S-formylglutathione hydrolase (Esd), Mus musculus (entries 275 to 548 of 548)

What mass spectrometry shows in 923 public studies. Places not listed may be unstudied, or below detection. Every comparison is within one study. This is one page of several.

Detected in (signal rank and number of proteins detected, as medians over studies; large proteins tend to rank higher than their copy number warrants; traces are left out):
alveolar type 2 cells | no. 840 of 3700 (1 study)
activated T cells | no. 660 of 2300 (1 study)
prefrontal cortex | no. 1000 of 5600 (4 studies, 610 to 2100)
Hoxb8 progenitor cells | no. 960 of 4800 (1 study)
colon enterocytes | no. 540 of 1500 (1 study)
blood plasma (Mus musculus with Candida albicans) | no. 300 of 450 (1 study)
ileum | no. 560 of 1600 (3 studies, 490 to 700)
MC3T3 cells | no. 310 of 480 (1 study)
full-grown oocytes | no. 810 of 3200 (2 studies, 700 to 920)
oocytes and preimplantation embryos | no. 730 of 2600 (1 study)
flexor digitorum brevis muscle | no. 590 of 1700 (1 study)
hippocampal slice culture | no. 620 of 1800 (1 study)
induced regulatory T cells | no. 900 of 3800 (1 study)
thalamus | no. 1100 of 5200 (2 studies, 470 to 1700)
spermatogonia | no. 1000 of 4600 (1 study)
Purkinje cells | no. 780 of 2600 (1 study)
EpH4 cells | no. 650 of 1800 (1 study)
cortical GFP-negative cells | no. 970 of 3900 (2 studies, 950 to 980)
hippocampal neurons | no. 1300 of 7300 (2 studies, 1000 to 1600)
ileum (Mus musculus with Schistosoma mansoni) | no. 510 of 1100 (1 study)
cerebrospinal fluid | no. 690 of 1900 (3 studies, 500 to 780)
lymph node T cells | no. 1300 of 7000 (1 study)
morula | no. 900 of 3300 (3 studies, 890 to 930)
lung tumor | no. 1100 of 5000 (2 studies)
8-cell embryo | no. 780 of 2400 (3 studies, 770 to 780)
gastruloids | no. 1100 of 5000 (1 study)
dentate gyrus granule cell layer | no. 980 of 3700 (1 study)
mixed forebrain culture | no. 940 of 3300 (1 study)
frontal cortex | no. 1100 of 4200 (3 studies, 620 to 1200)
blood plasma | no. 510 of 960 (5 studies, 420 to 680)
lung endothelial cells | no. 500 of 900 (1 study)
KPK cells | no. 1000 of 3700 (1 study)
feces (microbial community with Mus musculus) | no. 460 of 750 (1 study)
4-cell embryo | no. 700 of 1700 (4 studies, 660 to 810)
back skin | no. 1000 of 3600 (1 study)
renal proximal tubule cells | no. 770 of 2000 (1 study)
circle of Willis | no. 1100 of 4000 (1 study)
cultured hippocampal neurons | no. 1100 of 4400 (1 study)
sublingual gland | no. 1100 of 3900 (1 study)
small mesenteric artery | no. 570 of 1100 (1 study)
dentate gyrus | no. 1100 of 3800 (2 studies, 960 to 1200)
pre-B cells | no. 960 of 3000 (2 studies, 640 to 1300)
Renca cells | no. 530 of 920 (1 study)
spinal cord stem cell cultures | no. 1200 of 4900 (1 study)
intestinal crypts | no. 1100 of 4100 (1 study)
2-cell embryo | no. 770 of 1800 (2 studies, 760 to 770)
1-cell embryo | no. 800 of 2000 (2 studies)
pluripotent stem cells | no. 1500 of 7000 (1 study)
pancreatic ductal adenocarcinoma xenograft (Homo sapiens with Mus musculus) | no. 950 of 2800 (1 study)
metaphase II oocytes | no. 730 of 1600 (1 study)
colon epithelial cells | no. 1300 of 4700 (5 studies, 320 to 1500)
forebrain excitatory neurons | no. 1300 of 4700 (1 study)
mammary xenograft tumor (Homo sapiens with Mus musculus) | no. 1700 of 8100 (1 study)
middle cerebral artery | no. 620 of 1100 (1 study)
ML-1 cells | no. 1600 of 7000 (1 study)
tendon | no. 1100 of 3000 (2 studies, 920 to 1200)
mast cells | no. 1600 of 6600 (1 study)
superior mesenteric artery | no. 960 of 2400 (1 study)
calvaria | no. 1300 of 4600 (1 study)
motor cortex | no. 900 of 2100 (1 study)
late 2-cell embryo | no. 1400 of 5200 (2 studies, 790 to 2100)
colonic mucus | no. 790 of 1500 (1 study)
femur | no. 1200 of 3700 (2 studies, 680 to 1800)
trachea | no. 730 of 1300 (1 study)
forearm bone | no. 1700 of 6400 (1 study)
ear dermis | no. 940 of 2000 (1 study)
Th2 cells | no. 1800 of 7200 (2 studies, 1200 to 2400)
embryonic stem cells | no. 1500 of 4900 (26 studies, middle half 1400 to 1800)
pelvis | no. 1700 of 6100 (1 study)
gastric epithelial cells | no. 1400 of 4400 (1 study)
late 1-cell embryo | no. 1600 of 5200 (2 studies, 850 to 2300)
blastocyst | no. 1400 of 4300 (4 studies, 1000 to 2200)
hippocampal graft (Homo sapiens with Mus musculus) | no. 1900 of 7600 (1 study)
back skin dermis | no. 970 of 1900 (1 study)
hippocampal CA pyramidal cell layer | no. 1400 of 3800 (1 study)
muscle-tendon junction | no. 1400 of 3400 (1 study)
lacrimal gland | no. 940 of 1500 (1 study)
dorsal root ganglion macrophages | no. 1100 of 1900 (1 study)
NSC-34 cells | no. 2100 of 6300 (1 study)
midbrain | no. 2100 of 5100 (1 study)
Neuro-2a cells | no. 2700 of 7200 (2 studies, 2000 to 3400)
liver-recruited macrophages | no. 3200 of 4600 (1 study)
colon epithelium (Mus musculus with Citrobacter rodentium) | no. 4100 of 6300 (1 study)

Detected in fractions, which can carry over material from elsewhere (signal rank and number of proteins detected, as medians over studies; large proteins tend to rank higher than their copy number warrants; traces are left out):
small intestinal epithelial cells, cytosol | no. 35 of 4900 (1 study)
embryonic fibroblasts, cytoplasm | no. 45 of 2000 (1 study)
kidney, nuclear extract | no. 100 of 7200 (1 study)
C2C12 cells, cytoplasm | no. 100 of 6900 (1 study)
hepatocytes, culture medium | no. 56 of 1400 (1 study)
liver, nuclear extract | no. 140 of 6500 (1 study)
hippocampus, cytosol | no. 160 of 7800 (1 study)
liver, cytoplasm | no. 150 of 6600 (1 study)
cerebral cortex, cytosol | no. 170 of 8200 (1 study)
bone marrow-derived macrophages, culture medium | no. 73 of 1200 (1 study)
pancreatic cancer cells, culture medium | no. 120 of 2800 (1 study)
bone marrow-derived macrophages, extracellular vesicles | no. 73 of 830 (1 study)
mesothelial cells, cytosol | no. 170 of 4200 (1 study)
astrocytes, culture medium | no. 170 of 3400 (1 study)
brain endothelial cells, culture medium | no. 130 of 2000 (1 study)
brain endothelial cells, extracellular vesicles | no. 210 of 4900 (1 study)
embryonic fibroblasts, membranes | no. 190 of 3700 (1 study)
brain microvessels, microvascular fragments | no. 300 of 9100 (1 study)
primary myoblasts, cytoplasm | no. 220 of 3800 (1 study)
cancer-associated fibroblasts, culture medium | no. 200 of 3400 (1 study)
gonadal white adipocytes, culture medium | no. 290 of 6900 (1 study)
MIN6 cells, culture medium | no. 120 of 1100 (1 study)
bone marrow, cytoplasm | no. 310 of 7300 (1 study)
E0771 LM2 cells, plasma membrane | no. 210 of 3300 (1 study)
liver, membranes | no. 220 of 3500 (1 study)
Melan-A cells, extracellular vesicles | no. 110 of 830 (1 study)
dental epithelium, nucleus | no. 170 of 2000 (1 study)
cerebral cortex, synaptosomes | no. 350 of 8100 (1 study)
lung, nuclear extract | no. 360 of 7400 (1 study)
bone marrow neutrophils, neutrophil extracellular traps | no. 320 of 4600 (1 study)
cortical neuron neurites, neurites | no. 320 of 4500 (1 study)
liver, extracellular matrix | no. 260 of 2800 (1 study)
reprogrammed hepatocytes, culture medium | no. 220 of 1700 (1 study)
hepatic stellate cells, cytosol | no. 310 of 3100 (1 study)
cultured cancer cell lines, extracellular vesicles | no. 200 of 1400 (1 study)
hippocampus, synaptosomes | no. 460 of 6600 (2 studies, 450 to 470)
small intestine, extracellular vesicles | no. 170 of 900 (1 study)
small intestinal epithelial cells, membranes | no. 470 of 6400 (1 study)
67NR cells, extracellular vesicles | no. 140 of 510 (1 study)
MC38 cells, culture medium | no. 280 of 1800 (1 study)
gastrocnemius muscle, soluble fraction | no. 440 of 4300 (1 study)
skeletal muscle, soluble fraction | no. 380 of 3100 (1 study)
RAW264.7 osteoclast-like cells, extracellular vesicles | no. 170 of 610 (1 study)
stem cells, chromatin | no. 470 of 4600 (1 study)
9091 pancreatic cancer cells, culture medium | no. 370 of 2700 (1 study)
MH-S cells, extracellular vesicles | no. 470 of 4300 (1 study)
dental epithelium, cytoplasm | no. 200 of 790 (1 study)
RAW264.7 cells, phagosomes | no. 390 of 2800 (1 study)
brain, extracellular vesicles | no. 280 of 1500 (2 studies, 79 to 490)
4T1 cells, extracellular vesicles | no. 250 of 1100 (1 study)
embryonic stem cells, chromatin | no. 670 of 7900 (1 study)
cortical neuron soma, soma | no. 580 of 5800 (1 study)
bone marrow neutrophils, neutrophil extracellular traps (Mus musculus with SFTS virus) | no. 490 of 4200 (1 study)
brain, membranes | no. 260 of 1100 (1 study)
dermal microvascular endothelial cells, extracellular vesicles | no. 450 of 3300 (1 study)
iKras PDAC cells, OOPS organic phase | no. 420 of 2600 (1 study)
liver, extracellular vesicles | no. 300 of 1400 (1 study)
liver, post-nuclear supernatant | no. 520 of 3800 (1 study)
cortical cultures, culture medium (Mus musculus with Human alphaherpesvirus 1) | no. 440 of 2600 (1 study)
8661 pancreatic cancer cells, culture medium | no. 440 of 2600 (1 study)
retina outer nuclear layer, outer nuclear layer | no. 490 of 3200 (1 study)
hippocampus, soluble fraction | no. 340 of 1500 (1 study)
kidney, extracted fraction | no. 440 of 2300 (1 study)
retina photoreceptor segments, photoreceptor segments | no. 510 of 3000 (1 study)
heart left ventricle, soluble fraction | no. 580 of 3800 (1 study)
bone marrow-derived macrophages, phagosomes | no. 440 of 2100 (1 study)
primary hepatocytes, culture medium | no. 540 of 2900 (1 study)
brain, synaptic vesicles | no. 580 of 3100 (1 study)
heart, mitochondria | no. 580 of 3000 (1 study)
skeletal muscle, cytosol | no. 420 of 1500 (1 study)
frontal cortex, synaptosomes | no. 590 of 3000 (1 study)
tail tendon, soluble fraction | no. 580 of 2600 (1 study)
skeletal muscle, insoluble fraction | no. 490 of 1800 (1 study)
liver, mitochondria | no. 510 of 1900 (2 studies, 300 to 720)
T-cell blasts, T-cell immunological synaptosomes | no. 700 of 3300 (1 study)
cortical cultures, culture medium | no. 620 of 2500 (1 study)
heart, membranes | no. 870 of 4900 (1 study)
embryonic stem cells, nucleus | no. 820 of 4200 (1 study)
epiblast stem cells, chromatin | no. 810 of 4000 (1 study)
pancreas, soluble fraction | no. 830 of 4000 (1 study)
lung, extracellular vesicles | no. 790 of 3600 (1 study)
brain, mitochondria | no. 650 of 2400 (1 study)
bone marrow, membranes | no. 1200 of 8500 (1 study)
synaptosomes | no. 750 of 3000 (1 study)
inferior colliculus, synaptosome-enriched P2 fraction | no. 980 of 4700 (1 study)
mesothelial cells, membranes | no. 1200 of 6000 (1 study)
C2C12 cells, nucleus | no. 1200 of 5800 (1 study)
embryonic stem cells, cytosol | no. 890 of 3300 (1 study)
brain, synaptoneurosomes | no. 1000 of 4300 (1 study)
T-cell blasts, exosomes | no. 880 of 3100 (1 study)
spinal cord, insoluble fraction | no. 1000 of 3800 (1 study)
striatum, synaptosomes | no. 1500 of 7800 (1 study)
early differentiated embryonic stem cells, chromatin | no. 1100 of 4200 (1 study)
cerebral cortex, synaptoneurosomes | no. 2000 of 8600 (1 study)

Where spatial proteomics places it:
cytosol | E14TG2a cells, RAW264.7 cells

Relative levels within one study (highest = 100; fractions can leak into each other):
liver 100, kidney 94, spleen 62, lung 49, down to skeletal muscle 42
liver 100, kidney 98, brain 32
kidney 100, lung 62, thymus 50, spleen 49
4-cell embryo 100, 8-cell embryo 83, morula 81, late 2-cell embryo 80, down to blastocyst 41
cultured microglia 100, BV-2 cells 30, microglia 11
kidney 100, liver 99, brain 32
kidney 100, skeletal muscle 97, liver 91, heart 86, down to small intestine 13
dorsal spinal cord 100, dorsal root ganglion 64, sciatic nerve 29, paw skin 9
fractions of neural stem cells: cytosol 100, whole 47, nucleus 6
fractions of 4T1 cells: small extracellular vesicles 100, large extracellular vesicles 89, 2800 g pellet 62, blebbisomes 34, down to motile vesicles 21

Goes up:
trametinib plus nintedanib (3 days) vs untreated — secreted proteins in concentrated culture supernatant of mouse 9091 pancreatic cancer cells — 1.8× (n=3)
mTOR inhibitor (2 days) vs normal E4.5 — single pre-implantation mouse embryos — 1.5× (n=5)
caloric restriction vs control diet — blood plasma of UM-HET3 mice — 1.6× (n=26)
NAE1 knockout vs wild type — activated CD8+ T cells from mice — 2× (n=4)
MLN4924 vs untreated wild type — activated CD8+ T cells from mice — 2.5× (n=4)
2i + LIF medium vs serum + LIF medium — chromatin purified by SPACE from 46C mouse embryonic stem cells — 1.9× (n=2)
8 weeks high-fat diet vs 8 weeks regular chow — epididymal visceral white adipose tissue of mice — 4.5× (n=5)
4 weeks high-fat diet then 4 weeks chow vs 8 weeks regular chow — epididymal visceral white adipose tissue of mice — 5.3× (n=5)
medium from Atg7 knockout adipocytes vs medium from wild type adipocytes, both on high-fat diet — medium conditioned for 24 h by gonadal white adipose tissue adipocytes from high-fat-diet-fed mice — 2.7× (n=4)
heterozygous Chchd10 mutant knock-in vs wild type — heart tissue of mice — 2.6× (n=4)
cardiac-specific Cox10 knockout vs wild type — heart of young mice — 1.4× (n=5)
6-AN/Cys@ZIF-8 (24 h) vs untreated — mouse Hepa1-6 hepatoma cells — 1.7× (n=4)
day 4 neutrophils vs day 0 progenitors, control cells — neutrophils differentiated from mouse Hoxb8 cells for 4 days vs mouse Hoxb8 cell-derived progenitors, before differentiation — 2.7× (n=3)
LPS (24 h) vs untreated, in wild type cells — immortalized adult-derived mouse microglial (IMG) cells — 1.8× (n=3)
LPS (24 h) vs untreated, in Kdm5b knockout cells — immortalized adult-derived mouse microglial (IMG) cells — 1.8× (n=3)
Pam3CSK4 (100 ng/mL, 6 h) vs untreated — immortalized bone-marrow-derived macrophages from mice — 1.8× (n=3)
extracellular Kdo2-lipid A (1 ng/mL, 24 h) vs untreated — immortalized bone-marrow-derived macrophages from mice — 1.7× (n=3)
Pam3CSK4 priming then transfected Kdo2-lipid A vs untreated — immortalized bone-marrow-derived macrophages from mice — 2× (n=3)
Pam3CSK4 priming then transfected lipid IVa vs untreated — immortalized bone-marrow-derived macrophages from mice — 1.6× (n=3)
Mycobacterium tuberculosis infection (MOI 5, 24 h) vs uninfected — J774.2 mouse macrophage cells — 1.7× (n=3)
Coxiella burnetii infection vs uninfected — extracellular vesicles from J774 mouse macrophage cultures — 1.5×
4 weeks vs 1 week of age — kidney of C57BL/6J mice — 2× (n=10)
hepatocyte-specific HyD-LIR-Venus expression (Alb-Cre) vs HyD-LIR flox/flox control without Cre — livers of 5-week-old HyD-LIR flox/flox mice — 1.6×
hepatocyte-specific Atg7 knockout vs control — cytoplasmic fraction of livers from 3-month-old C57BL/6 mice — 2.5×
hepatocyte Atg7 knockout with p62 S351A vs control — cytoplasmic fraction of livers from 3-month-old C57BL/6 mice — 1.6×
bleomycin vs saline, in Vcan heterozygous mice — lung tissue of mice — 1.7× (n=3)
Neisseria OMVs (50 µg/mL, 24 h) vs PBS — mouse macrophages in culture — 1.7× (n=3)
day 21 vs day 7 of osteogenic differentiation — matrix vesicles isolated from extracellular matrix of MC3T3-E1 mouse osteoblast cultures — 2.1× (n=3)
Ndufs4 knockout vs non-targeting control — allograft tumors of mouse melanoma cells grown in C57BL/6 mice — 1.4× (n=4)
8F mini-oocytes (day 21) vs in vivo fully grown oocytes — oocyte-like cells (mini-oocytes) induced in culture from mouse embryonic stem cells vs fully grown oocytes collected from ovaries of mice — 2× (n=3)
valinomycin vs vehicle — mouse NIH-3T3 fibroblasts — 1.6× (n=3)
24 h 2D culture of primary hepatocytes vs whole liver — primary hepatocytes isolated from liver of adult male C57BL/6NTac mice and 2D-cultured vs liver of adult male C57BL/6NTac mice — 2.2× (n=8)
Mov10l1 conditional knockout vs littermate control — testes of adult mice — 1.6× (n=5)

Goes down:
anti-CD40 + IL-4 (40 h) vs naive — B cells purified from lymph nodes of adult C57BL/6 mice — 1.5× (n=3)
anti-IgM + IL-4 (40 h) vs naive — B cells purified from lymph nodes of adult C57BL/6 mice — 1.5× (n=3)
blastocyst vs full-grown oocyte — blastocysts from C57BL/6J female x PWK/PhJ male mice, cultured in vitro from 8-cell embryos vs full-grown oocytes of C57BL/6J female mice — 2.1× (n=2)
Zbed6 knockout vs wild type — C2C12 mouse myoblast cells — 1.7×
CD3/CD28 stimulation for 48 h vs not stimulated, Foxk1 knockout — CD8+ T cells from wild-type mice — 1.8× (n=4)
A30P alpha-synuclein transgenic vs wild type, at 18 months of age — cerebrospinal fluid of mice — 1.9× (n=6)
wild-type C. rodentium-attached cells (6 dpi) vs uninfected — EpCAM+ colonic epithelial cells sorted from distal colon of C57BL/6 mice — 2.3× (n=3)
CRM12 C. rodentium-attached cells (6 dpi) vs uninfected — EpCAM+ colonic epithelial cells sorted from distal colon of C57BL/6 mice — 2.2× (n=3)
C. rodentium-attached vs non-attached cells, wild-type infection at 6 dpi — EpCAM+ colonic epithelial cells sorted from distal colon of C57BL/6 mice — 1.4× (n=3)
oxaliplatin (50 uM, 48 h) vs vehicle — cultured dorsal root ganglion explants of adult wild-type mice — 1.7× (n=4)
CYLD-deficient vs wild-type, day 3 of reprogramming — mouse embryonic fibroblasts and early iPSC colonies during reprogramming with Yamanaka factors — 1.5× (n=3)
CYLD-deficient vs wild-type, day 4 of reprogramming — mouse embryonic fibroblasts and early iPSC colonies during reprogramming with Yamanaka factors — 2× (n=3)
2iL to serum/LIF for 3 days vs 2iL — mouse E14Tg2a embryonic stem cells — 1.5× (n=3)
PD0325901 only (CHIR99021 withdrawn) for 1 day vs 2iL — mouse E14Tg2a embryonic stem cells — 1.7× (n=3)
extracellular lipid IVa vs extracellular Kdo2-lipid A (1 ng/mL, 24 h) — immortalized bone-marrow-derived macrophages from mice — 1.6× (n=3)
LPS (6 h) vs untreated — immortalized mouse macrophages (wild type) — 2× (n=3)
LPS (6 h) vs untreated, in MARCKS knockout cells — immortalized mouse macrophages with CRISPR MARCKS knockout — 2× (n=3)
wild-type Citrobacter rodentium infection vs uninfected — intestinal epithelial cells isolated from the colon of mice — 1.4× (n=2)
unilateral ureteral obstruction vs sham operation — kidney of adult mice — 2.3× (n=5)
DEN-induced tumor vs saline-treated liver — mitochondria isolated from liver of adult C3H/HeJ mice — 1.9× (n=8)
SEKI melanoma xenograft cachexia vs tumour-free controls, males — liver of BALB/c nude mice — 1.3× (n=2)
p62 S351A knock-in vs p62 wild type, both with hepatocyte Atg7 knockout — cytoplasmic fraction of livers from 3-month-old C57BL/6 mice — 1.6×
p62 T352A knock-in vs p62 wild type, both with hepatocyte Atg7 knockout — cytoplasmic fraction of livers from 3-month-old C57BL/6 mice — 2.6×
32 °C vs 37 °C, both in 350 mOsm/l medium — quiescent primary lung fibroblasts from mice, grown to confluence in culture — 1.3× (n=2)
monocytic MDSC vs TAM — purified monocytic myeloid-derived suppressor cells differentiated ex vivo from bone marrow of C57BL/6 mice vs ex vivo differentiated bone marrow-derived myeloid cells of C57BL/6 mice cultured in B16F0-MCSF conditioned medium — 1.8× (n=3)

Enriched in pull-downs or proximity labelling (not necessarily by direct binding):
doxycycline-induced V2 complementation vs no doxycycline — BiCAP GFP-trap pull-downs of FAM134B1-Venus fragment complexes from C2C12 myotubes — 2.1× (n=4)
anti-GR pull-down vs IgG pull-down, in wild-type cells — anti-GR ChIP pull-downs from mouse embryonic fibroblasts — 2.9× (n=3)
GR ChIP vs IgG ChIP, low-fat diet — anti-GR chromatin pull-downs from liver of mice on a low-fat diet vs anti-IgG chromatin pull-downs from liver of mice on a low-fat diet — 4.1× (n=3)
GR ChIP vs IgG ChIP, high-fat diet — anti-GR chromatin pull-downs from liver of mice on a high-fat diet vs anti-IgG chromatin pull-downs from liver of mice on a high-fat diet — 4× (n=3)
GFP-liprin-α1 pull-down vs GFP alone, basal glucose — anti-GFP pull-downs from mouse MIN6 cells expressing GFP-liprin-α1 vs anti-GFP pull-downs from mouse MIN6 cells expressing GFP — quantified only in Liprin basal (n=3)
APEX2-CCNF biotinylation with biotin-phenol vs without biotin-phenol — streptavidin pull-downs from mouse N2a cells stably expressing myc-APEX2-CCNF — 2.9× (n=3)
TMEM192-3xHA anti-HA LysoIP vs untagged background, cells without human APOE — anti-HA lysosome immunoprecipitates from mouse Neuro-2a neuroblastoma cells — 750× (n=3)
TMEM192-3xHA anti-HA LysoIP vs untagged background, cells expressing human APOE3 — anti-HA lysosome immunoprecipitates from mouse Neuro-2a neuroblastoma cells — 1200× (n=3)
APEX2 labeling vs APEX2-negative control — streptavidin pull-downs from striatum of adult mice with APEX2 expressed in dopaminergic neurons — quantified only in Str APEX2 (n=4)

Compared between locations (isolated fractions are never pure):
MoVes vs small EVs — extracellular vesicles from mouse 4T1 breast cancer cells — 4.1× lower (n=3)
MoVes vs large EVs — extracellular vesicles from mouse 4T1 breast cancer cells — 4.6× lower (n=3)
brain capillary fraction vs whole brain lysate — Mus musculus — 4.1× lower (n=4)
GFP-positive interneurons vs GFP-negative cells, both sham — Mus musculus — 1.6× lower (n=6)
dentate gyrus granule cells vs CA pyramidal cells — Mus musculus — 1.7× higher (n=2)
dorsal spinal cord vs dorsal root ganglia — Mus musculus — 1.6× higher (n=6)
nuclear extract vs cytosolic fraction — fractions of E14 mouse embryonic stem cells — 4× lower (n=2)
BFP-positive vs reporter-negative cells — FACS-sorted cells from mouse embryonic stem cell-derived gastruloids — 1.6× lower (n=3)
kidney vs brain — Mus musculus — 3× higher (n=2)
kidney vs brain — Mus musculus — 3.1× higher (n=2)
liver vs brain — Mus musculus — 3.1× higher (n=2)
lung vs kidney — Mus musculus — 1.8× lower (n=3)
lung vs liver — Mus musculus membranes — 9.6× lower (n=3)
lung vs liver, ZT7 — Mus musculus nuclear extract — 2.2× lower (n=3)
lung vs liver, ZT10 — Mus musculus nuclear extract — 5.2× lower (n=3)
nucleus vs whole cell input — mouse neural stem cells — 7.7× lower (n=4)
nucleus vs cytosol — mouse neural stem cells — 16× lower (n=4)
sorted mast cells vs total peritoneal exudate cells — Mus musculus — 1.5× higher (n=6)